== Calpain 12 (capn12), Danio rerio [F1QL66] ==

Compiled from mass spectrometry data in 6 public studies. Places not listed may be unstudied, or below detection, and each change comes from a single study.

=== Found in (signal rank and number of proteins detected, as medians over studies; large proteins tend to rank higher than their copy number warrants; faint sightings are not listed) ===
• eye  no. 450 of 2700 (1 study)
• larval trunk  no. 1000 of 5700 (1 study)
• embryo  no. 1600 of 4600 (2 studies, 1100 to 2200)
• sperm  no. 2500 of 4700 (1 study)
• atrium  no. 3300 of 5300 (1 study)